Uncharacterized protein KIAA1143 homolog (Q8K039) in Mus musculus

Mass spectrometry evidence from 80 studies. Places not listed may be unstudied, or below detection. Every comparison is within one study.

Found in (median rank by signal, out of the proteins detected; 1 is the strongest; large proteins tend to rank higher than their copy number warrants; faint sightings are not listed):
• Hoxb8-FL cells — no. 1400 of 2600 (1 study)
• E0771 cells — no. 2400 of 6000 (1 study)
• B cells — no. 2400 of 4700 (2 studies, 1900 to 2800)
• embryonic stem cells — no. 2800 of 6100 (3 studies, 2000 to 4400)
• testis — no. 3400 of 9600 (2 studies, 1900 to 4900)
• CD4+ T cells — no. 3200 of 7100 (4 studies, 2500 to 4200)
• heart — no. 2500 of 4000 (2 studies, 2000 to 3000)
• large intestine — no. 3400 of 7300 (1 study)
• small intestine — no. 2900 of 5200 (1 study)
• activated splenocytes — no. 2900 of 5000 (1 study)
• spinal cord stem cell cultures — no. 3600 of 7700 (1 study)
• T cells — no. 3400 of 6800 (2 studies, 2800 to 4100)
• CD8+ T cells — no. 3500 of 7100 (7 studies, 2900 to 5400)
• kidney — no. 3500 of 6800 (3 studies, 2800 to 6600)
• lung tumor — no. 2900 of 4400 (1 study)
• bone marrow-derived macrophages — no. 3400 of 6300 (3 studies, 3300 to 3600)
• bone marrow monocytes — no. 2800 of 4100 (1 study)
• activated CD4+ T cells — no. 3000 of 4600 (2 studies, 2900 to 3100)
• natural killer cells — no. 3000 of 4600 (1 study)
• neuroblastoma tumor — no. 4000 of 8200 (2 studies, 3400 to 4600)
• microglia — no. 3800 of 7200 (4 studies, 2200 to 4700)
• lymph node T cells — no. 3700 of 7000 (1 study)
• pancreas — no. 4000 of 7900 (1 study)
• bone marrow inflammatory monocytes — no. 3700 of 6700 (1 study)
• leukemia stem cells — no. 3600 of 6100 (2 studies, 2500 to 4800)
• Th2 cells — no. 4000 of 7200 (2 studies, 3900 to 4000)
• spermatocytes — no. 4000 of 7000 (1 study)
• gonadal adipose tissue — no. 3800 of 6400 (1 study)
• embryonic fibroblasts — no. 4300 of 7700 (3 studies, 2400 to 5300)
• intestine — no. 4400 of 7800 (2 studies, 3900 to 4900)
• forebrain — no. 4300 of 7600 (1 study)
• NIH-3T3 cells — no. 4100 of 6800 (2 studies)
• cerebellum — no. 4100 of 6900 (1 study)
• cortical neurons — no. 4200 of 7000 (2 studies, 2500 to 5900)
• mast cells — no. 4100 of 6600 (1 study)
• spleen — no. 4500 of 7800 (4 studies, 2200 to 5000)
• glomeruli — no. 5100 of 9700 (1 study)
• blood progenitor cells — no. 4700 of 8300 (1 study)
• Ba/F3 cells — no. 3900 of 5700 (1 study)
• embryo head — no. 4600 of 7400 (1 study)
• striatum — no. 5100 of 8800 (1 study)
• hematopoietic progenitor cells — no. 4600 of 6600 (1 study)
• BV-2 cells — no. 5100 of 8100 (1 study)
• spinal cord macrophages — no. 5300 of 8400 (1 study)
• IMG microglial cells — no. 5600 of 8100 (1 study)
• brain — no. 6300 of 9700 (2 studies, 6200 to 6500)
• kidney glomerulus — no. 6100 of 8800 (1 study)

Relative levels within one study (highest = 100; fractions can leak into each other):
• microglia 100, BV-2 cells 9, cultured microglia 9
• brain 100, kidney 49, liver 43
• kidney 100, small intestine 89, liver 78, large intestine 74, down to stomach 22

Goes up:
• Myc knockout vs control, in splenic follicular B cells from mice, sorted and activated in culture with anti-IgM and IL-4 for 24 h: 1.7x (n=3)
• C26 tumour-bearing cachexia vs PBS control, both vehicle-treated, in liver of adult male CD2F1 mice: 2.2x (n=4)

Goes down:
• LPS + IL-4 stimulation vs naive, in primary B cells from mouse lymph nodes, activated in culture: 5.1x (n=3)
• activated vs naive, in primary B cells from mouse lymph nodes: 1.8x (n=3)
• LPS and IL-4 (24 h) vs naive, in CD19+ B cells sorted from lymph nodes of adult C57BL/6 mice: 2.4x (n=3)
• TLR9 ligand added vs none, in wild-type B cells stimulated with anti-IgM and anti-CD40, in splenic CD23+ B cells from mice, purified and stimulated in vitro: 1.3x (n=4)
• TLR9 ligand added vs none, in Rock1 knockout B cells stimulated with anti-IgM and anti-CD40, in splenic CD23+ B cells from mice, purified and stimulated in vitro: 1.4x (n=4)
• anti-IgM + anti-CD40 (40 h) vs naive, in B cells purified from lymph nodes of adult C57BL/6 mice: 1.5x (n=3)
• methyl beta-cyclodextrin (6 h) vs vehicle, in membrane fraction of bone marrow cells from INR leukemic mice cultured ex vivo: 1.9x (n=3)
• Compound 27 Elovl1 inhibitor (5 days) vs vehicle, in cytoplasmic fraction of bone marrow cells from INR leukemic mice co-cultured with bone marrow endothelial cells: 1.7x (n=3)
• NMDA-induced chemical LTD vs untreated, in primary cortical neurons cultured from E16.5 C57BL/6 mouse embryos: 1.6x (n=4)
• CYLD-deficient vs wild-type, day 3 of reprogramming, in mouse embryonic fibroblasts and early iPSC colonies during reprogramming with Yamanaka factors: 4.7x (n=3)
• CYLD-deficient vs wild-type, day 4 of reprogramming, in mouse embryonic fibroblasts and early iPSC colonies during reprogramming with Yamanaka factors: 2.3x (n=3)
• Mycobacterium tuberculosis infection (MOI 5, 24 h) vs uninfected, in J774.2 mouse macrophage cells: 1.6x (n=3)
• Neisseria OMVs (50 µg/mL, 24 h) vs PBS, in mouse macrophages in culture: 2.7x (n=3)
• IgE and IL-4 vs untreated, in cultured primary mouse mast cells: 1.7x (n=4)
• IL-4 and IL-33 vs untreated, in cultured primary mouse mast cells: 1.6x (n=4)
• IgE, IL-4 and IL-33 vs untreated, in cultured primary mouse mast cells: 2x (n=4)
• 24 h 2D culture of primary hepatocytes vs whole liver, in primary hepatocytes isolated from liver of adult male C57BL/6NTac mice and 2D-cultured vs liver of adult male C57BL/6NTac mice: 3.9x (n=8)
• IFN-γ and LPS (24 h) vs untreated, in mouse RAW264.7 macrophage cell line: 2x (n=3, technical repeats)
• early diplotene vs late pachytene spermatocytes, in sorted male germ cells from mouse testis: 1.8x (n=3)

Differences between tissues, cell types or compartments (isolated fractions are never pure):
• kidney vs brain, in Mus musculus: 2.1x lower (n=2)
• liver vs brain, in Mus musculus: 2.3x lower (n=2)
• nucleus vs cytosol, in mouse neural stem cells: 2.9x lower (n=4)
• pDC vs cDC2, in Mus musculus: 1.5x higher (n=4)

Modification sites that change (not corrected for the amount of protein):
• S150 phosphorylation (Q8K039): JAK2 V617F vs wild-type JAK2, both untreated, in mouse Ba/F3 pro-B cells expressing JAK2: 1.8x higher (n=4)
• S150 phosphorylation (Q8K039): ruxolitinib and EPO vs EPO alone, wild-type JAK2, in mouse Ba/F3 pro-B cells expressing JAK2: 1.6x higher (n=4)